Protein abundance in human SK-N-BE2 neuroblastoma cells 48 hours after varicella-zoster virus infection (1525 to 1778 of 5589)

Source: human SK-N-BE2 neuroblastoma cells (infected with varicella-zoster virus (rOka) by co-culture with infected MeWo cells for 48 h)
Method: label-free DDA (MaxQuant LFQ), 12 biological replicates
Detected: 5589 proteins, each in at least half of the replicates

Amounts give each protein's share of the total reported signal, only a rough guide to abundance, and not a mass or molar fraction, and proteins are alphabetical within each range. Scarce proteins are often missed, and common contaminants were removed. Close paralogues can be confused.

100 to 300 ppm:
ACP1 (Low molecular weight phosphotyrosine protein phosphatase) [P24666]
ANXA7 (Annexin A7) [P20073]
ARFGEF1 (Brefeldin A-inhibited guanine nucleotide-exchange protein 1) [Q9Y6D6]
ARPC1A (Actin related protein 2/3 complex subunit 1A) [E9PF58]
CACNA2D1 (Voltage-dependent calcium channel subunit alpha-2/delta-1) [P54289]
CRNKL1 (Crooked neck-like protein 1) [Q9BZJ0]
CTNNBL1 (Beta-catenin-like protein 1) [Q8WYA6]
CUTA (Protein CutA) [O60888]
DCAF13 (DDB1- and CUL4-associated factor 13) [Q9NV06]
DFFA (DNA fragmentation factor subunit alpha) [O00273]
EEF1E1 (Eukaryotic translation elongation factor 1 epsilon-1) [O43324]
ELP1 (Elongator complex protein 1) [O95163]
EPS15L1 (Epidermal growth factor receptor substrate 15-like 1) [Q9UBC2]
ESF1 (ESF1 homolog) [Q9H501]
FBLL1 (RNA 2'-O-methyltransferase FBLL1) [A6NHQ2]
GPRIN1 (G protein-regulated inducer of neurite outgrowth 1) [Q7Z2K8]
HAT1 (Histone acetyltransferase type B catalytic subunit) [O14929]
INF2 (Inverted formin-2) [Q27J81]
ISOC1 (Isochorismatase domain-containing protein 1) [Q96CN7]
KIF2C (Kinesin-like protein KIF2C) [Q99661]
KLC2 (Kinesin light chain 2) [Q9H0B6]
KMT2A (Histone-lysine N-methyltransferase 2A) [Q03164]
KYAT3 (Kynurenine--oxoglutarate transaminase 3) [Q6YP21]
MAD2L1 (Mitotic spindle assembly checkpoint protein MAD2A) [Q13257]
MCCC2 (Methylcrotonoyl-CoA carboxylase beta chain, mitochondrial) [Q9HCC0]
MPHOSPH10 (U3 small nucleolar ribonucleoprotein protein MPP10) [O00566]
MRPL39 (Large ribosomal subunit protein mL39) [Q9NYK5]
MRPL4 (Large ribosomal subunit protein uL4m) [Q9BYD3]
MRPL46 (Large ribosomal subunit protein mL46) [Q9H2W6]
MTCL3 (Microtubule cross-linking factor 3) [Q5TF21]
MXRA7 (Matrix-remodeling-associated protein 7) [P84157]
NAXE (NAD(P)H-hydrate epimerase) [Q8NCW5]
NCLN (BOS complex subunit NCLN) [Q969V3]
NHP2 (H/ACA ribonucleoprotein complex subunit 2) [Q9NX24]
PDCD4 (Programmed cell death protein 4) [Q53EL6]
PLIN3 (Perilipin-3) [O60664]
PPA2 (Inorganic pyrophosphatase 2, mitochondrial) [Q9H2U2]
PPP1R7 (Protein phosphatase 1 regulatory subunit 7) [Q15435]
RBFOX2 (RNA binding protein fox-1 homolog 2) [O43251]
RCN1 (Reticulocalbin-1) [Q15293]
SAE1 (SUMO-activating enzyme subunit 1) [Q9UBE0]
SLC4A1AP (Kanadaptin) [Q9BWU0]
SPCS2 (Signal peptidase complex subunit 2) [Q15005]
SUN2 (SUN domain-containing protein 2) [Q9UH99]
TMEM205 (Transmembrane protein 205) [Q6UW68]
TRMT1 (tRNA (guanine(26)-N(2))-dimethyltransferase) [Q9NXH9]
UBE2T (Ubiquitin-conjugating enzyme E2 T) [Q9NPD8]
UFD1 (Ubiquitin recognition factor in ER-associated degradation protein 1) [Q92890]
USP10 (Ubiquitin carboxyl-terminal hydrolase 10) [Q14694]
ZC3H15 (Zinc finger CCCH domain-containing protein 15) [Q8WU90]
ZYX (Zyxin) [Q15942]

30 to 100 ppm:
A0A1W2PRB8 (Cofactor required for Sp1 transcriptional activation subunit 6)
AATF (Protein AATF) [Q9NY61]
ABHD10 (Palmitoyl-protein thioesterase ABHD10, mitochondrial) [Q9NUJ1]
ACOT2 (Acyl-coenzyme A thioesterase 2, mitochondrial) [P49753]
ACSL4 (Long-chain-fatty-acid--CoA ligase 4) [O60488]
AFG3L2 (Mitochondrial inner membrane m-AAA protease component AFG3L2) [Q9Y4W6]
AHCYL1/AHCYL2 (S-adenosylhomocysteine hydrolase-like protein 1) [O43865]
ALDH9A1 (4-trimethylaminobutyraldehyde dehydrogenase) [P49189]
ANAPC7 (Anaphase-promoting complex subunit 7) [Q9UJX3]
ANLN (Anillin) [Q9NQW6]
ANXA11 (Annexin A11) [P50995]
AP1B1 (AP-1 complex subunit beta-1) [Q10567]
AP1G1 (AP-1 complex subunit gamma-1) [O43747]
AP1M1 (AP-1 complex subunit mu-1) [Q9BXS5]
AP3B2 (AP-3 complex subunit beta-2) [Q13367]
ARMC6 (Armadillo repeat-containing protein 6) [Q6NXE6]
ARPC3 (Actin-related protein 2/3 complex subunit 3) [O15145]
ATP1A3 (Sodium/potassium-transporting ATPase subunit alpha-3) [P13637]
ATP1B3 (Sodium/potassium-transporting ATPase subunit beta-3) [P54709]
ATP6V1E1 (V-type proton ATPase subunit E 1) [P36543]
ATP6V1H (V-type proton ATPase subunit H) [Q9UI12]
BIRC6 (Dual E2 ubiquitin-conjugating enzyme/E3 ubiquitin-protein ligase BIRC6) [Q9NR09]
BLMH (Bleomycin hydrolase) [Q13867]
BRD3 (Bromodomain-containing protein 3) [Q15059]
CAPZA2 (F-actin-capping protein subunit alpha-2) [P47755]
CARM1 (Histone-arginine methyltransferase CARM1) [Q86X55]
CCNB1 (G2/mitotic-specific cyclin-B1) [P14635]
CHAF1A (Chromatin assembly factor 1 subunit A) [Q13111]
CHAF1B (Chromatin assembly factor 1 subunit B) [Q13112]
CHD7 (Chromodomain-helicase-DNA-binding protein 7) [Q9P2D1]
CHEK1 (Serine/threonine-protein kinase Chk1) [O14757]
CLPB (Mitochondrial disaggregase) [Q9H078]
CMPK1 (UMP-CMP kinase) [P30085]
CNDP2 (Cytosolic non-specific dipeptidase) [Q96KP4]
COPS6 (COP9 signalosome complex subunit 6) [Q7L5N1]
COPZ1 (Coatomer subunit zeta-1) [P61923]
COX17 (Cytochrome c oxidase copper chaperone) [Q14061]
CPT2 (Carnitine O-palmitoyltransferase 2, mitochondrial) [P23786]
CRABP2 (Cellular retinoic acid-binding protein 2) [P29373]
CRIP2 (Cysteine-rich protein 2) [P52943]
CSNK2A2 (Casein kinase II subunit alpha') [P19784]
CTBP1 (C-terminal-binding protein 1) [Q13363]
CTCF (Transcriptional repressor CTCF) [P49711]
CTR9 (RNA polymerase-associated protein CTR9 homolog) [Q6PD62]
CUL1 (Cullin-1) [Q13616]
CUL2 (Cullin-2) [Q13617]
CUL4B (Cullin-4B) [Q13620]
CYP51A1 (Lanosterol 14-alpha demethylase) [Q16850]
DBNL (Drebrin-like protein) [Q9UJU6]
DCAF7 (DDB1- and CUL4-associated factor 7) [P61962]
DDAH1 (N(G),N(G)-dimethylarginine dimethylaminohydrolase 1) [O94760]
DDX20 (Probable ATP-dependent RNA helicase DDX20) [Q9UHI6]
DDX41 (Probable ATP-dependent RNA helicase DDX41) [Q9UJV9]
DDX56 (Probable ATP-dependent RNA helicase DDX56) [Q9NY93]
DHCR24 (Delta(24)-sterol reductase) [Q15392]
DHTKD1 (2-oxoadipate dehydrogenase complex component E1) [Q96HY7]
DIDO1 (Death-inducer obliterator 1) [Q9BTC0]
DNTTIP2 (Deoxynucleotidyltransferase terminal-interacting protein 2) [Q5QJE6]
EDF1 (Endothelial differentiation-related factor 1) [O60869]
EEFSEC (Selenocysteine-specific elongation factor) [P57772]
EIF2B2 (Translation initiation factor eIF2B subunit beta) [P49770]
ENPP2 (Autotaxin) [Q13822]
FABP3 (Fatty acid-binding protein, heart) [P05413]
FADS2 (Acyl-CoA 6-desaturase) [O95864]
FAF1 (FAS-associated factor 1) [Q9UNN5]
FAM107B (Protein FAM107B) [Q9H098]
FDFT1 (Squalene synthase) [P37268]
FKBP2 (Peptidyl-prolyl cis-trans isomerase FKBP2) [P26885]
FLAD1 (FAD synthase) [Q8NFF5]
FLNC (Filamin-C) [Q14315]
FLOT2 (Flotillin-2) [Q14254]
FSD1 (Fibronectin type III and SPRY domain-containing protein 1) [Q9BTV5]
FTO (Alpha-ketoglutarate-dependent dioxygenase FTO) [Q9C0B1]
GBA1 (Lysosomal acid glucosylceramidase) [P04062]
GBF1 (Golgi-specific brefeldin A-resistance guanine nucleotide exchange factor 1) [Q92538]
gL (Envelope glycoprotein L) [Q9J3N1] from Varicella-zoster virus
GNAI3 (Guanine nucleotide-binding protein G(i) subunit alpha-3) [P08754]
GNPDA1 (Glucosamine-6-phosphate deaminase 1) [P46926]
GOLGB1 (Golgin subfamily B member 1) [Q14789]
GOLIM4 (Golgi integral membrane protein 4) [O00461]
GPKOW (G-patch domain and KOW motifs-containing protein) [Q92917]
GRHPR (Glyoxylate reductase/hydroxypyruvate reductase) [Q9UBQ7]
GRSF1 (G-rich sequence factor 1) [Q12849]
GTPBP1 (GTP-binding protein 1) [O00178]
HELI (DNA replication helicase) [Q9J3N5] from Varicella-zoster virus
HIBCH (3-hydroxyisobutyryl-CoA hydrolase, mitochondrial) [Q6NVY1]
HINT2 (Adenosine 5'-monophosphoramidase HINT2) [Q9BX68]
HM13 (Signal peptide peptidase) [Q8TCT9]
HSD17B11 (Estradiol 17-beta-dehydrogenase 11) [Q8NBQ5]
IMPA1 (Inositol monophosphatase 1) [P29218]
IMPDH1 (Inosine-5'-monophosphate dehydrogenase 1) [P20839]
INCENP (Inner centromere protein) [Q9NQS7]
INTS3 (Integrator complex subunit 3) [Q68E01]
ISYNA1 (Inositol-3-phosphate synthase 1) [Q9NPH2]
ITGB1 (Integrin beta-1) [P05556]
JPT2 (Jupiter microtubule associated homolog 2) [Q9H910]
KDM3B (Lysine-specific demethylase 3B) [Q7LBC6]
KIF22 (Kinesin-like protein KIF22) [Q14807]
KIF4A (Chromosome-associated kinesin KIF4A) [O95239]
KRR1 (KRR1 small subunit processome component homolog) [Q13601]
LSM4 (U6 snRNA-associated Sm-like protein LSm4) [Q9Y4Z0]
LUC7L (Putative RNA-binding protein Luc7-like 1) [Q9NQ29]
MARK2 (Serine/threonine-protein kinase MARK2) [Q7KZI7]
MBD3 (Methyl-CpG-binding domain protein 3) [O95983]
METAP1 (Methionine aminopeptidase 1) [P53582]
METAP2 (Methionine aminopeptidase 2) [P50579]
MEX3D (RNA-binding protein MEX3D) [Q86XN8]
MLEC (Malectin) [Q14165]
MRPL11 (Large ribosomal subunit protein uL11m) [Q9Y3B7]
MRPL3 (Large ribosomal subunit protein uL3m) [P09001]
MRPL44 (Large ribosomal subunit protein mL44) [Q9H9J2]
MRPL45 (Large ribosomal subunit protein mL45) [Q9BRJ2]
MRPS27 (Small ribosomal subunit protein mS27) [Q92552]
MSI2 (RNA-binding protein Musashi homolog 2) [Q96DH6]
MTX1 (Metaxin-1) [Q13505]
MTX2 (Metaxin-2) [O75431]
MYDGF (Myeloid-derived growth factor) [Q969H8]
NAPA (Alpha-soluble NSF attachment protein) [P54920]
NFIB (Nuclear factor 1 B-type) [O00712]
NIP7 (60S ribosome subunit biogenesis protein NIP7 homolog) [Q9Y221]
NKRF (NF-kappa-B-repressing factor) [O15226]
NLE1 (Notchless protein homolog 1) [Q9NVX2]
NOC4L (Nucleolar complex protein 4 homolog) [Q9BVI4]
NOP14 (Nucleolar protein 14) [P78316]
NPLOC4 (Nuclear protein localization protein 4 homolog) [Q8TAT6]
NPM3 (Nucleoplasmin-3) [O75607]
NUDT11 (Diphosphoinositol polyphosphate phosphohydrolase 3-beta) [Q96G61]
NUP188 (Nucleoporin NUP188) [Q5SRE5]
NUP210 (Nuclear pore membrane glycoprotein 210) [Q8TEM1]
NUP35 (Nucleoporin NUP35) [Q8NFH5]
NUP85 (Nuclear pore complex protein Nup85) [Q9BW27]
NUP88 (Nuclear pore complex protein Nup88) [Q99567]
ORF13 (Thymidylate synthase) [Q4JQW2] from Varicella-zoster virus
ORF32 (Phosphoprotein 32) [Q4JQU3] from Varicella-zoster virus
ORF45 (ORF45) [Q4JQT0] from Varicella-zoster virus
ORF49 (Cytoplasmic envelopment protein 3) [Q77NP3] from Varicella-zoster virus
P4HA1 (Prolyl 4-hydroxylase subunit alpha-1) [P13674]
PALS2 (Protein PALS2) [Q9NZW5]
PDLIM5 (PDZ and LIM domain protein 5) [Q96HC4]
PDXP (Chronophin) [Q96GD0]
PIN4 (Peptidyl-prolyl cis-trans isomerase NIMA-interacting 4) [Q9Y237]
PIR (Pirin) [O00625]
PMPCB (Mitochondrial-processing peptidase subunit beta) [O75439]
PMVK (Phosphomevalonate kinase) [Q15126]
POLR2E (DNA-directed RNA polymerases I, II, and III subunit RPABC1) [P19388]
PPIL1 (Peptidyl-prolyl cis-trans isomerase-like 1) [Q9Y3C6]
PPP5C (Serine/threonine-protein phosphatase 5) [P53041]
PRKRA (Interferon-inducible double-stranded RNA-dependent protein kinase activator A) [O75569]
PRMT3 (Protein arginine N-methyltransferase 3) [O60678]
PRPSAP2 (Phosphoribosyl pyrophosphate synthase-associated protein 2) [O60256]
PSMD5 (26S proteasome non-ATPase regulatory subunit 5) [Q16401]
PTCD3 (Small ribosomal subunit protein mS39) [Q96EY7]
PTK7 (Inactive tyrosine-protein kinase 7) [Q13308]
PTMS (Parathymosin) [P20962]
PTPA (Serine/threonine-protein phosphatase 2A activator) [Q15257]
PTRHD1 (Putative peptidyl-tRNA hydrolase PTRHD1) [Q6GMV3]
PWP1 (Periodic tryptophan protein 1 homolog) [Q13610]
RAB18 (Ras-related protein Rab-18) [Q9NP72]
RAB21 (Ras-related protein Rab-21) [Q9UL25]
RAD23A (UV excision repair protein RAD23 homolog A) [P54725]
REXO2 (Oligoribonuclease, mitochondrial) [Q9Y3B8]
RIOX2 (Ribosomal oxygenase 2) [Q8IUF8]
RNF2 (E3 ubiquitin-protein ligase RING2) [Q99496]
ROCK2 (Rho-associated protein kinase 2) [O75116]
RTN3 (Reticulon-3) [O95197]
RUFY2 (RUN and FYVE domain-containing protein 2) [Q8WXA3]
SAP18 (Histone deacetylase complex subunit SAP18) [O00422]
SCRIB (Protein scribble homolog) [Q14160]
SEC24C (Protein transport protein Sec24C) [P53992]
SEH1L (Nucleoporin SEH1) [Q96EE3]
SEPHS1 (Selenide, water dikinase 1) [P49903]
SF3B4 (Splicing factor 3B subunit 4) [Q15427]
SGPL1 (Sphingosine-1-phosphate lyase 1) [O95470]
SNAP25 (Synaptosomal-associated protein 25) [P60880]
SNX1 (Sorting nexin-1) [Q13596]
SNX27 (Sorting nexin-27) [Q96L92]
SPEN (Msx2-interacting protein) [Q96T58]
SRSF5 (Serine/arginine-rich splicing factor 5) [Q13243]
SSR4 (Translocon-associated protein subunit delta) [P51571]
SUPV3L1 (ATP-dependent RNA helicase SUPV3L1, mitochondrial) [Q8IYB8]
TACO1 (Translational activator of cytochrome c oxidase 1) [Q9BSH4]
TAGLN3 (Transgelin-3) [Q9UI15]
TES (Testin) [Q9UGI8]
TFIP11 (Tuftelin-interacting protein 11) [Q9UBB9]
TNPO3 (Transportin-3) [Q9Y5L0]
TOMM40 (Mitochondrial import receptor subunit TOM40 homolog) [O96008]
TRIM33 (E3 ubiquitin-protein ligase TRIM33) [Q9UPN9]
TRIP13 (Pachytene checkpoint protein 2 homolog) [Q15645]
TUBG1/TUBG2 (Tubulin gamma-1 chain) [P23258]
UBA3 (NEDD8-activating enzyme E1 catalytic subunit) [Q8TBC4]
UBE2D3 (Ubiquitin-conjugating enzyme E2 D3) [P61077]
UBR5 (E3 ubiquitin-protein ligase UBR5) [O95071]
UBXN7 (UBX domain-containing protein 7) [O94888]
UCHL3 (Ubiquitin carboxyl-terminal hydrolase isozyme L3) [P15374]
UGP2 (UTP--glucose-1-phosphate uridylyltransferase) [Q16851]
UQCRB (Cytochrome b-c1 complex subunit 7) [P14927]
UQCRH (Cytochrome b-c1 complex subunit 6, mitochondrial) [P07919]
USO1 (General vesicular transport factor p115) [O60763]
UTP6 (U3 small nucleolar RNA-associated protein 6 homolog) [Q9NYH9]
VTA1 (Vacuolar protein sorting-associated protein VTA1 homolog) [Q9NP79]
WIZ (Protein Wiz) [O95785]
XPNPEP1 (Xaa-Pro aminopeptidase 1) [Q9NQW7]
ZW10 (Centromere/kinetochore protein zw10 homolog) [O43264]